# Homo sapiens Zinc finger protein 839 (ZNF839)

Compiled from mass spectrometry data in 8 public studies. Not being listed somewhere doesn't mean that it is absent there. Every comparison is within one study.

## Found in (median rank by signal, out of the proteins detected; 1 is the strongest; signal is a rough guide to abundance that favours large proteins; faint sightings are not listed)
- Flp-In T-REx 293 cells [no. 4600 of 8300 (1 study)]

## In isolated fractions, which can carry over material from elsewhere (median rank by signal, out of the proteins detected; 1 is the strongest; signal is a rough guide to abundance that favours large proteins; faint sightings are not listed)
- HEK293T cells, REEP5-positive ER membrane vesicles [no. 760 of 3700 (1 study)]

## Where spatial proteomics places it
- nucleus [NCI-H1568 cells, NCI-H727 cells]

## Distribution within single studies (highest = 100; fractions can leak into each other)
- LCC2 cells 100, HCC1187 cells 80, BT-549 cells 68, HCC1937 cells 63, down to SK-BR-3 cells 51
- fractions of HEK293T cells: REEP5-positive ER membrane vesicles 100, microsomes 12, whole 4

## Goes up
- human HCT-116 colon cancer cells; CB093 (24 h) vs DMSO: 2.2x (n=4)

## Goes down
- human HCT116 cells with auxin-inducible degron-tagged UPF1; auxin-induced UPF1 depletion (12 h) vs DMSO: 1.6x (n=3)
- human HCT116 cells with auxin-inducible degron-tagged UPF1; auxin-induced UPF1 depletion (24 h) vs DMSO: 2.2x (n=4)

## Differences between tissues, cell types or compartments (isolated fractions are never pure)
- Homo sapiens CD4+ T cells; nucleus vs cytosol, resting cells: 7x higher (n=3)
- human HEK293T cells expressing cleavable epitope-tagged REEP5; microsomes vs cell lysate: 2.8x higher (n=3)

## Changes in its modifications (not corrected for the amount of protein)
- S316 phosphorylation (A8K0R7): human A549 cells; HBSS starvation (1 h) vs fed DMEM: 3x lower (n=6)